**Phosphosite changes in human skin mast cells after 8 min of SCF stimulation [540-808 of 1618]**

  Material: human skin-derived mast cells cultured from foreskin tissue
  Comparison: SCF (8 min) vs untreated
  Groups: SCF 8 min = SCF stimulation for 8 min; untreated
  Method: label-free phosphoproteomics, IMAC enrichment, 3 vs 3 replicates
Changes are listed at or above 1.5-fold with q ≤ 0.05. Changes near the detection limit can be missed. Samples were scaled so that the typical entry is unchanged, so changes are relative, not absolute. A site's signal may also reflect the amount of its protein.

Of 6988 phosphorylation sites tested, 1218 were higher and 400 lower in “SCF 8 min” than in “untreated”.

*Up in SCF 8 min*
  MAP1A T504 (Microtubule-associated protein 1A) [P78559] [5.4-fold]
  DBNL S283 (Drebrin-like protein) [Q9UJU6] [5.3-fold]
  STX7 S129 (Syntaxin-7) [O15400] [5.3-fold]
  PPP1R10 S313 (Serine/threonine-protein phosphatase 1 regulatory subunit 10) [Q96QC0] [5.3-fold]
  MICAL3 S1310 ([F-actin]-monooxygenase MICAL3) [Q7RTP6] [5.3-fold]
  NFIA S319 (Nuclear factor 1 A-type) [Q12857] [5.3-fold]
  ARRDC1 S292 (Arrestin domain-containing protein 1) [Q8N5I2] [5.2-fold]
  MICAL1 S617 ([F-actin]-monooxygenase MICAL1) [Q8TDZ2] [5.2-fold]
  ZMYM4 S1181 (Zinc finger MYM-type protein 4) [Q5VZL5] [5.2-fold]
  RAB37 S23 (Ras-related protein Rab-37) [Q96AX2] [5.2-fold]
  MAP3K3 S166 (Mitogen-activated protein kinase kinase kinase 3) [Q99759] [5.2-fold]
  TAF3 T433 (Transcription initiation factor TFIID subunit 3) [Q5VWG9] [5.1-fold]
  MYO5A S1652 (Unconventional myosin-Va) [Q9Y4I1] [5.1-fold]
  ACIN1 S208 (Apoptotic chromatin condensation inducer in the nucleus) [Q9UKV3] [5.1-fold]
  NUP188 S1717 (Nucleoporin NUP188) [Q5SRE5] [5.1-fold]
  CALM3 Y100 (Calmodulin-3) [P0DP25] [5.1-fold]
  UBE2O S839 ((E3-independent) E2 ubiquitin-conjugating enzyme) [Q9C0C9] [5.1-fold]
  SCRIB S1500 (Protein scribble homolog) [A0A0G2JMS7] [5.1-fold]
  WIPI2 S413 (WD repeat domain phosphoinositide-interacting protein 2) [Q9Y4P8] [5.1-fold]
  TMC8 S722 (Transmembrane channel-like protein 8) [Q8IU68] [5.1-fold]
  CHAMP1 S603 (Chromosome alignment-maintaining phosphoprotein 1) [Q96JM3] [5.1-fold]
  DLC1 S566 (Rho GTPase-activating protein 7) [Q96QB1] [5-fold]
  TNFRSF14 S240 (Tumor necrosis factor receptor superfamily member 14) [Q92956] [5-fold]
  RAP1GAP2 S544 (Rap1 GTPase-activating protein 2) [Q684P5] [5-fold]
  SRSF6 S265 (Serine/arginine-rich splicing factor 6) [Q13247] [5-fold]
  CRACR2A S473 (EF-hand calcium-binding domain-containing protein 4B) [Q9BSW2] [5-fold]
  PRR12 S386 (Proline-rich protein 12) [Q9ULL5] [4.9-fold]
  DCK S11 (Deoxycytidine kinase) [P27707] [4.9-fold]
  TNS1 Y491 (Tensin-1) [Q9HBL0] [4.9-fold]
  EPN1 S435 (Epsin-1) [Q9Y6I3] [4.9-fold]
  AHNAK S4850 (Neuroblast differentiation-associated protein AHNAK) [Q09666] [4.9-fold]
  M0R2P5 S5 (Lysosomal alpha-mannosidase) [4.9-fold]
  RNF113A S6 (E3 ubiquitin-protein ligase RNF113A) [O15541] [4.9-fold]
  ZZZ3 S113 (ZZ-type zinc finger-containing protein 3) [Q8IYH5] [4.8-fold]
  NDRG1 T366 (Protein NDRG1) [Q92597] [4.8-fold]
  ZFP36L1 S92 (Zinc finger protein 36, C3H1 type-like 1) [Q07352] [4.8-fold]
  NELFE S115 (Negative elongation factor E) [P18615] [4.8-fold]
  CIC S423 (Protein capicua homolog) [Q96RK0] [4.8-fold]
  INTS10 S231 (Integrator complex subunit 10) [Q9NVR2] [4.7-fold]
  NECAP2 S181 (Adaptin ear-binding coat-associated protein 2) [Q9NVZ3] [4.7-fold]
  DOK1 S269 (Docking protein 1) [Q99704] [4.7-fold]
  SRRM2 S2272 (Serine/arginine repetitive matrix protein 2) [Q9UQ35] [4.7-fold]
  ZNF318 S527 (Zinc finger protein 318) [Q5VUA4] [4.7-fold]
  SIGLEC8 S421 (Sialic acid-binding Ig-like lectin 8) [Q9NYZ4] [4.7-fold]
  AKAP12 S371 (A-kinase anchor protein 12) [Q02952] [4.7-fold]
  CENPV T101 (Centromere protein V) [Q7Z7K6] [4.7-fold]
  RFX5 S347 (DNA-binding protein RFX5) [P48382] [4.7-fold]
  ZC3HC1 S344 (Nuclear-interacting partner of ALK) [Q86WB0] [4.7-fold]
  PCIF1 S144 (mRNA (2'-O-methyladenosine-N(6)-)-methyltransferase) [Q9H4Z3] [4.6-fold]
  JUN/JUND S73 (Transcription factor Jun) [P05412] [4.6-fold]
  AFF4 T336 (AF4/FMR2 family member 4) [Q9UHB7] [4.6-fold]
  POLR1F S316 (DNA-directed RNA polymerase I subunit RPA43) [Q3B726] [4.6-fold]
  RAPGEF2 S501 (Rap guanine nucleotide exchange factor 2) [Q9Y4G8] [4.6-fold]
  ARK2N S66 (Protein ARK2N) [Q96B23] [4.6-fold]
  ARFGEF2 S277 (Brefeldin A-inhibited guanine nucleotide-exchange protein 2) [Q9Y6D5] [4.6-fold]
  AGAP1 S422 (Arf-GAP with GTPase, ANK repeat and PH domain-containing protein 1) [Q9UPQ3] [4.5-fold]
  RAI1 S1311 (Retinoic acid-induced protein 1) [A0A1W2PQJ7] [4.5-fold]
  LIMD1 S384 (LIM domain-containing protein 1) [Q9UGP4] [4.5-fold]
  DENND4C S973 (DENN domain-containing protein 4C) [Q5VZ89] [4.5-fold]
  TRIM47 S588 (E3 ubiquitin-protein ligase TRIM47) [Q96LD4] [4.5-fold]
  SSBP3 T360 (Single-stranded DNA-binding protein 3) [Q9BWW4] [4.4-fold]
  EVL S260 (Ena/VASP-like protein) [Q9UI08] [4.4-fold]
  TNIK S560 (TRAF2 and NCK-interacting protein kinase) [Q9UKE5] [4.4-fold]
  ADD3 T12 (Gamma-adducin) [Q9UEY8] [4.4-fold]
  ATG2B S255 (Autophagy-related protein 2 homolog B) [Q96BY7] [4.4-fold]
  NIBAN2 S692 (Protein Niban 2) [Q96TA1] [4.4-fold]
  DAP S3 (Death-associated protein 1) [P51397] [4.4-fold]
  FHOD1 S523 (FH1/FH2 domain-containing protein 1) [Q9Y613] [4.4-fold]
  CHAMP1 S432 (Chromosome alignment-maintaining phosphoprotein 1) [Q96JM3] [4.4-fold]
  PRKCD S304 (Protein kinase C delta type) [Q05655] [4.4-fold]
  RSRP1 Y284 (Arginine/serine-rich protein 1) [Q9BUV0] [4.3-fold]
  NUMB S241 (Protein numb homolog) [P49757] [4.3-fold]
  EI24 S330 (Etoposide-induced protein 2.4 homolog) [O14681] [4.3-fold]
  SUGT1 T265 (Protein SGT1 homolog) [Q9Y2Z0] [4.3-fold]
  MBD1 S518 (Methyl-CpG-binding domain protein 1) [Q9UIS9] [4.3-fold]
  SPN T341 (Leukosialin) [P16150] [4.2-fold]
  ADD1 T614 (Alpha-adducin) [P35611] [4.2-fold]
  BIN2 S397 (Bridging integrator 2) [A0A0A0MT10] [4.2-fold]
  KIT Y609 (Mast/stem cell growth factor receptor Kit) [P10721] [4.2-fold]
  RAPGEF2 S1316 (Rap guanine nucleotide exchange factor 2) [Q9Y4G8] [4.2-fold]
  ABL2 S936 (Tyrosine-protein kinase ABL2) [P42684] [4.2-fold]
  TCF12 S559 (Transcription factor 12) [Q99081] [4.2-fold]
  PNN S66 (Pinin) [Q9H307] [4.2-fold]
  PPP1R12C S509 (Protein phosphatase 1 regulatory subunit 12C) [Q9BZL4] [4.2-fold]
  TBC1D5 S539 (TBC1 domain family member 5) [Q92609] [4.1-fold]
  DTX3L S202 (E3 ubiquitin-protein ligase DTX3L) [Q8TDB6] [4.1-fold]
  SYTL3 T157 (Synaptotagmin-like protein 3) [Q4VX76] [4.1-fold]
  TP53BP1 T1056 (TP53-binding protein 1) [Q12888] [4.1-fold]
  RHEX Y141 (Regulator of hemoglobinization and erythroid cell expansion protein) [Q6ZWK4] [4.1-fold]

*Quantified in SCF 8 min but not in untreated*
  HDAC10 S368 (Histone deacetylase 10) [Q969S8] [3/3 replicates]
  TAOK2 S777 (Serine/threonine-protein kinase TAO2) [Q9UL54] [3/3 replicates]
  SOS1 S1134 (Son of sevenless homolog 1) [Q07889] [3/3 replicates]
  GIGYF1 S24 (GRB10-interacting GYF protein 1) [O75420] [3/3 replicates]
  HOMEZ S339 (Homeobox and leucine zipper protein Homez) [Q8IX15] [3/3 replicates]
  DMD S3552 (Dystrophin) [P11532] [3/3 replicates]
  RPS6KA5 S381 (Ribosomal protein S6 kinase alpha-5) [O75582] [3/3 replicates]
  NUP133 S50 (Nuclear pore complex protein Nup133) [Q8WUM0] [3/3 replicates]
  NIPBL S255 (Nipped-B-like protein) [Q6KC79] [3/3 replicates]
  AGFG1 S362 (Arf-GAP domain and FG repeat-containing protein 1) [P52594] [3/3 replicates]
  TBC1D2 T186 (TBC1 domain family member 2A) [Q9BYX2] [3/3 replicates]
  SPATA20 S216 (Spermatogenesis-associated protein 20) [Q8TB22] [3/3 replicates]
  RPTOR S696 (Regulatory-associated protein of mTOR) [Q8N122] [3/3 replicates]
  NCOR1 S509 (Nuclear receptor corepressor 1) [O75376] [3/3 replicates]
  ARHGEF40 S419 (Rho guanine nucleotide exchange factor 40) [Q8TER5] [3/3 replicates]
  MAP2K2/MAP2K1 S226 (Dual specificity mitogen-activated protein kinase kinase 2) [P36507] [3/3 replicates]
  RICTOR T1135 (Rapamycin-insensitive companion of mTOR) [Q6R327] [3/3 replicates]
  INPP5F S907 (Phosphatidylinositide phosphatase SAC2) [Q9Y2H2] [3/3 replicates]
  CD22 Y842 (B-cell receptor CD22) [P20273] [3/3 replicates]
  RRP1B S735 (Ribosomal RNA processing protein 1 homolog B) [Q14684] [3/3 replicates]
  C3AR1 S475 (C3a anaphylatoxin chemotactic receptor) [Q16581] [3/3 replicates]
  BLTP1 S3653 (Bridge-like lipid transfer protein family member 1) [Q2LD37] [3/3 replicates]
  AHNAK2 S5714 (Protein AHNAK2) [Q8IVF2] [3/3 replicates]
  HMGN1 S8 (Non-histone chromosomal protein HMG-14) [P05114] [3/3 replicates]
  NBEAL2 S1309 (Neurobeachin-like protein 2) [Q6ZNJ1] [3/3 replicates]
  CEP43 S160 (Centrosomal protein 43) [O95684] [3/3 replicates]
  ABL1 T852 (Tyrosine-protein kinase ABL1) [P00519] [3/3 replicates]
  TBC1D4 S600 (TBC1 domain family member 4) [O60343] [3/3 replicates]
  PIP4P1 S8 (Type 1 phosphatidylinositol 4,5-bisphosphate 4-phosphatase) [Q86T03] [3/3 replicates]
  GAB2 S634 (GRB2-associated-binding protein 2) [Q9UQC2] [3/3 replicates]
  CAMK1 T177 (Calcium/calmodulin-dependent protein kinase type 1) [Q14012] [3/3 replicates]
  RAB14 S204 (Ras-related protein Rab-14) [P61106] [3/3 replicates]
  WNK1 S2372 (Serine/threonine-protein kinase WNK1) [Q9H4A3] [3/3 replicates]
  SRSF2 S101 (Serine/arginine-rich splicing factor 2) [Q01130] [3/3 replicates]
  SH3KBP1 S108 (SH3 domain-containing kinase-binding protein 1) [Q96B97] [3/3 replicates]
  TPP2 S1039 (Tripeptidyl-peptidase 2) [P29144] [3/3 replicates]
  RPS28 S23 (Small ribosomal subunit protein eS28) [P62857] [3/3 replicates]
  STARD3NL S18 (STARD3 N-terminal-like protein) [O95772] [3/3 replicates]
  EIF4EBP2 T70 (Eukaryotic translation initiation factor 4E-binding protein 2) [Q13542] [3/3 replicates]
  OSTM1 S325 (Osteopetrosis-associated transmembrane protein 1) [Q86WC4] [3/3 replicates]
  IRS2 S679 (Insulin receptor substrate 2) [Q9Y4H2] [3/3 replicates]
  PCM1 S1283 (Pericentriolar material 1 protein) [Q15154] [3/3 replicates]
  ADAM17 S785 (Disintegrin and metalloproteinase domain-containing protein 17) [P78536] [3/3 replicates]
  AHNAK S5780 (Neuroblast differentiation-associated protein AHNAK) [Q09666] [3/3 replicates]
  AHNAK T4430 (Neuroblast differentiation-associated protein AHNAK) [Q09666] [3/3 replicates]
  APOBR S111 (Apolipoprotein B receptor) [A0A4V7I447] [3/3 replicates]
  OXR1 S161 (Oxidation resistance protein 1) [Q8N573] [3/3 replicates]
  SART3 S650 (Squamous cell carcinoma antigen recognized by T-cells 3) [Q15020] [3/3 replicates]
  NUP88 S50 (Nuclear pore complex protein Nup88) [Q99567] [3/3 replicates]
  ANKRD11 S1385 (Ankyrin repeat domain-containing protein 11) [Q6UB99] [3/3 replicates]
  SCRIB T1261 (Protein scribble homolog) [A0A0G2JMS7] [3/3 replicates]
  CD300A S260 (CMRF35-like molecule 8) [Q9UGN4] [3/3 replicates]
  SEMA4D S857 (Semaphorin-4D) [Q92854] [3/3 replicates]
  SPHK2 S484 (Sphingosine kinase 2) [Q9NRA0] [3/3 replicates]
  TDRD3 S256 (Tudor domain-containing protein 3) [Q9H7E2] [3/3 replicates]
  CDK11B S72 (Cyclin-dependent kinase 11B) [P21127] [3/3 replicates]
  TNS1 T1209 (Tensin-1) [Q9HBL0] [3/3 replicates]
  C9orf72 S9 (Protein C9orf72) [Q96LT7] [3/3 replicates]
  MAP4K1 S454 (Mitogen-activated protein kinase kinase kinase kinase 1) [Q92918] [3/3 replicates]
  SAMD14 S84 (Sterile alpha motif domain-containing protein 14) [Q8IZD0] [3/3 replicates]
  HIRIP3 S142 and/or S143 (HIRA-interacting protein 3) [Q9BW71] [3/3 replicates]
  KMT2D S2726 (Histone-lysine N-methyltransferase 2D) [O14686] [3/3 replicates]
  NCOA3 S1033 (Nuclear receptor coactivator 3) [Q9Y6Q9] [3/3 replicates]
  ANKRD12 S1401 (Ankyrin repeat domain-containing protein 12) [Q6UB98] [3/3 replicates]
  ACIN1 S240 (Apoptotic chromatin condensation inducer in the nucleus) [Q9UKV3] [3/3 replicates]
  PTK2B T842 (Protein-tyrosine kinase 2-beta) [Q14289] [3/3 replicates]
  CBX4 S182 (E3 SUMO-protein ligase CBX4) [O00257] [3/3 replicates]
  H3F3B S29 (Histone H3) [K7EK07] [3/3 replicates]
  PCF11 S645 (Pre-mRNA cleavage complex 2 protein Pcf11) [O94913] [3/3 replicates]
  RREB1 S175 (Ras-responsive element-binding protein 1) [Q92766] [3/3 replicates]
  TANK S257 (TRAF family member associated NFKB activator) [Q92844] [3/3 replicates]
  TESPA1 S340 (Protein TESPA1) [A2RU30] [3/3 replicates]
  TRPV2 T64 (Transient receptor potential cation channel subfamily V member 2) [Q9Y5S1] [3/3 replicates]
  SYTL2 S437 (Synaptotagmin-like protein 2) [Q9HCH5] [3/3 replicates]
  CRKL Y105 (Crk-like protein) [P46109] [3/3 replicates]
  SRRM2 S759 and/or S761 and/or S764 (Serine/arginine repetitive matrix protein 2) [Q9UQ35] [3/3 replicates]
  ARHGEF18 T1345 (Rho guanine nucleotide exchange factor 18) [Q6ZSZ5] [3/3 replicates]
  PELP1 T647 (Proline-, glutamic acid- and leucine-rich protein 1) [Q8IZL8] [3/3 replicates]
  ANLN S485 (Anillin) [Q9NQW6] [3/3 replicates]
  ZDHHC5 S585 (Palmitoyltransferase ZDHHC5) [Q9C0B5] [3/3 replicates]
  GGA2 S177 (ADP-ribosylation factor-binding protein GGA2) [Q9UJY4] [3/3 replicates]
  GAB3 Y560 (GRB2-associated-binding protein 3) [Q8WWW8] [3/3 replicates]
  ITSN2 Y563 (Intersectin-2) [A0A087WVF7] [3/3 replicates]
  GAB2 S159 (GRB2 associated binding protein 2) [Q9UQC2] [3/3 replicates]
  MACF1 S1371 (Microtubule-actin cross-linking factor 1, isoforms 1/2/3/4/5) [H3BPE1] [3/3 replicates]
  CIC T2317 (Protein capicua homolog) [Q96RK0] [3/3 replicates]
  GCSAML S106 (Germinal center-associated signaling and motility-like protein) [Q5JQS6] [3/3 replicates]
  ARHGAP30 S1086 (Rho GTPase-activating protein 30) [Q7Z6I6] [3/3 replicates]
  REPS1 S273 (RalBP1-associated Eps domain-containing protein 1) [Q96D71] [3/3 replicates]
  TPD52L2 S3 (Tumor protein D54) [O43399] [3/3 replicates]

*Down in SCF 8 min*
  DENND4A S731 (C-myc promoter-binding protein) [Q7Z401] [2.3-fold]
  SYNJ1 T1220 (Synaptojanin-1) [O43426] [2.3-fold]
  ARHGEF2 S177 (Rho guanine nucleotide exchange factor 2) [Q92974] [2.3-fold]
  DOCK11 S1237 (Dedicator of cytokinesis protein 11) [Q5JSL3] [2.3-fold]
  HYCC1 S433 (Hyccin) [Q9BYI3] [2.3-fold]
  EPB41L1 S735 (Band 4.1-like protein 1) [Q9H4G0] [2.3-fold]
  AKAP13 S1929 (A-kinase anchor protein 13) [Q12802] [2.3-fold]
  SRSF7 S233 (Serine/arginine-rich splicing factor 7) [Q16629] [2.3-fold]
  ARHGAP30 S384 (Rho GTPase-activating protein 30) [Q7Z6I6] [2.3-fold]
  SCARF1 S714 (Scavenger receptor class F member 1) [Q14162] [2.3-fold]
  SRRM2 S435 (Serine/arginine repetitive matrix protein 2) [Q9UQ35] [2.3-fold]
  BAZ2A S1770 (Bromodomain adjacent to zinc finger domain protein 2A) [Q9UIF9] [2.3-fold]
  TFE3 S556 (Transcription factor E3) [P19532] [2.3-fold]
  SMARCC1 S310 (SWI/SNF complex subunit SMARCC1) [Q92922] [2.3-fold]
  EPB41L1 S546 (Band 4.1-like protein 1) [Q9H4G0] [2.3-fold]
  EIF4ENIF1 S670 (Eukaryotic translation initiation factor 4E transporter) [Q9NRA8] [2.2-fold]
  SNAP29 S78 (Synaptosomal-associated protein 29) [O95721] [2.2-fold]
  LCP2 S298 (Lymphocyte cytosolic protein 2) [Q13094] [2.2-fold]
  U2AF2 S79 (Splicing factor U2AF 65 kDa subunit) [P26368] [2.2-fold]
  DGKQ S22 (Diacylglycerol kinase theta) [P52824] [2.2-fold]
  VASP S305 (Vasodilator-stimulated phosphoprotein) [P50552] [2.2-fold]
  PI4KA S1436 (Phosphatidylinositol 4-kinase alpha) [P42356] [2.2-fold]
  TMCC2 S224 (Transmembrane and coiled-coil domains protein 2) [G5E963] [2.2-fold]
  PDLIM5 S111 (PDZ and LIM domain protein 5) [Q96HC4] [2.2-fold]
  ZCCHC11 S49 (Terminal uridylyltransferase 4) [E9PKY2] [2.2-fold]
  APOBR T563 (Apolipoprotein B receptor) [A0A4V7I447] [2.2-fold]
  EPB41L3 S460 (Band 4.1-like protein 3) [Q9Y2J2] [2.1-fold]
  TCOF1 S156 (Treacle protein) [Q13428] [2.1-fold]
  ZYX S267 (Zyxin) [Q15942] [2.1-fold]
  IQGAP1 S19 (Ras GTPase-activating-like protein IQGAP1) [P46940] [2.1-fold]
  DEAF1 S176 (Deformed epidermal autoregulatory factor 1 homolog) [O75398] [2.1-fold]
  SORBS1 T497 (Sorbin and SH3 domain-containing protein 1) [Q9BX66] [2.1-fold]
  HDAC4/HDAC9/HDAC5 S266 (Histone deacetylase 4) [P56524] [2.1-fold]
  MAP7 S365 (Ensconsin) [Q14244] [2.1-fold]
  SIGLEC7 S406 (Sialic acid-binding Ig-like lectin 7) [Q9Y286] [2.1-fold]
  TNIK T581 (TRAF2 and NCK-interacting protein kinase) [Q9UKE5] [2.1-fold]
  ARF4 S147 (ADP-ribosylation factor 4) [P18085] [2.1-fold]
  SRRM2 S1502 (Serine/arginine repetitive matrix protein 2) [Q9UQ35] [2.1-fold]
  BARGIN/SH3BP1 S552 (Bargin) [Q6ZT62] [2.1-fold]
  PRAG1 S740 (Inactive tyrosine-protein kinase PRAG1) [Q86YV5] [2.1-fold]
  LARP4B S601 (La-related protein 4B) [Q92615] [2.1-fold]
  AHNAK S5318 (Neuroblast differentiation-associated protein AHNAK) [Q09666] [2.1-fold]
  RYBP S123 (RING1 and YY1-binding protein) [Q8N488] [2.1-fold]
  ADD3 S681 (Gamma-adducin) [Q9UEY8] [2.1-fold]
  RAPGEF1 S314 (Rap guanine nucleotide exchange factor 1) [Q13905] [2.1-fold]
  BABAM1 S44 (BRISC and BRCA1-A complex member 1) [Q9NWV8] [2.1-fold]
  CCDC88A S237 (Girdin) [Q3V6T2] [2.1-fold]
  DENND1C S582 (DENN domain-containing protein 1C) [Q8IV53] [2.1-fold]
  PAG1 Y417 (Phosphoprotein associated with glycosphingolipid-enriched microdomains 1) [Q9NWQ8] [2.1-fold]
  ASAP1 S717 (Arf-GAP with SH3 domain, ANK repeat and PH domain-containing protein 1) [Q9ULH1] [2.1-fold]
  MARK2 S569 (Serine/threonine-protein kinase MARK2) [Q7KZI7] [2.1-fold]
  CASC3 S148 (Protein CASC3) [O15234] [2.1-fold]
  KIF1B S1057 (Kinesin-like protein) [O60333] [2.1-fold]
  NDRG2 S338 (Protein NDRG2) [Q9UN36] [2.1-fold]
  DIP2C S5 (Disco-interacting protein 2 homolog C) [Q9Y2E4] [2.1-fold]
  KSR1 T425 (Kinase suppressor of Ras 1) [Q8IVT5] [2.1-fold]
  RPL23A S43 (Large ribosomal subunit protein uL23) [P62750] [2.1-fold]
  PLEKHO2 S439 (Pleckstrin homology domain-containing family O member 2) [Q8TD55] [2-fold]
  SLC9A1 S785 (Sodium/hydrogen exchanger 1) [P19634] [2-fold]
  UBTF S484 (Nucleolar transcription factor 1) [P17480] [2-fold]
  MPRIP S292 (Myosin phosphatase Rho-interacting protein) [Q6WCQ1] [2-fold]
  GTF3C1 S1068 (General transcription factor 3C polypeptide 1) [Q12789] [2-fold]
  WDR44 T219 (WD repeat-containing protein 44) [Q5JSH3] [2-fold]
  STIM1 S618 (Stromal interaction molecule 1) [Q13586] [2-fold]
  ATXN2L S335 (Ataxin-2-like protein) [Q8WWM7] [2-fold]
  CASP3 S7 (Caspase-3) [P42574] [2-fold]
  PPM1H S124 (Protein phosphatase 1H) [Q9ULR3] [2-fold]
  RANBP3 S333 (Ran-binding protein 3) [Q9H6Z4] [2-fold]
  OSTF1 S213 (Osteoclast-stimulating factor 1) [Q92882] [2-fold]
  CIC S301 (Protein capicua homolog) [Q96RK0] [2-fold]
  CCDC88A S1717 (Girdin) [Q3V6T2] [2-fold]
  ARFGEF1 S1566 (Brefeldin A-inhibited guanine nucleotide-exchange protein 1) [Q9Y6D6] [2-fold]
  RAPGEF2 S1022 (Rap guanine nucleotide exchange factor 2) [Q9Y4G8] [2-fold]
  PRUNE1 S321 (Exopolyphosphatase PRUNE1) [Q86TP1] [2-fold]
  MON1A S128 (Vacuolar fusion protein MON1 homolog A) [Q86VX9] [2-fold]
  SRSF6 S316 (Serine/arginine-rich splicing factor 6) [Q13247] [2-fold]
  PRDM2 S1618 (PR domain zinc finger protein 2) [Q13029] [2-fold]
  CARHSP1 S41 (Calcium-regulated heat-stable protein 1) [Q9Y2V2] [2-fold]
  COX4I1 S26 (Cytochrome c oxidase subunit 4 isoform 1, mitochondrial) [P13073] [2-fold]
  PDS5B S1383 (Sister chromatid cohesion protein PDS5 homolog B) [Q9NTI5] [2-fold]
  HMGN3 S93 (High mobility group nucleosome-binding domain-containing protein 3) [Q15651] [2-fold]
  EPB41L4A S389 (Band 4.1-like protein 4A) [Q9HCS5] [2-fold]
  NAA10 S205 (N-alpha-acetyltransferase 10) [P41227] [2-fold]
  RNF123 S675 (E3 ubiquitin-protein ligase RNF123) [Q5XPI4] [2-fold]
  GLCCI1 S79 (Glucocorticoid-induced transcript 1 protein) [Q86VQ1] [1.9-fold]
  NFATC2 S856 (Nuclear factor of activated T-cells, cytoplasmic 2) [Q13469] [1.9-fold]
  GAPDH S83 (Glyceraldehyde-3-phosphate dehydrogenase) [P04406] [1.9-fold]
  CRTC3 S329 (CREB-regulated transcription coactivator 3) [Q6UUV7] [1.9-fold]
  FBXO42 S429 (F-box only protein 42) [Q6P3S6] [1.9-fold]
  BLOC1S4 T165 (Biogenesis of lysosome-related organelles complex 1 subunit 4) [Q9NUP1] [1.9-fold]